# Pseudomonas putida modA, Molybdate-binding periplasmic protein

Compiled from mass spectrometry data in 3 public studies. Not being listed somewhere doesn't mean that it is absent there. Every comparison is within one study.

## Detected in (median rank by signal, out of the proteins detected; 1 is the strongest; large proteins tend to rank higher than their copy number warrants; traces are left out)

- cultured cells — rank 1300 of 2600 (1 study)

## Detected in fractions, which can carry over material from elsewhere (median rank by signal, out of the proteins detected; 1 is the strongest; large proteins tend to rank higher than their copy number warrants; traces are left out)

- cultured cells, membranes — rank 400 of 2400 (1 study)

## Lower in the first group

- 0.5 uM PQQ vs DMSO, start-phase culture, in Pseudomonas putida KT2440 cells: 1.6-fold (n=4)
- 50 uM PQQ vs DMSO, start-phase culture, in Pseudomonas putida KT2440 cells: 2.3-fold (n=4)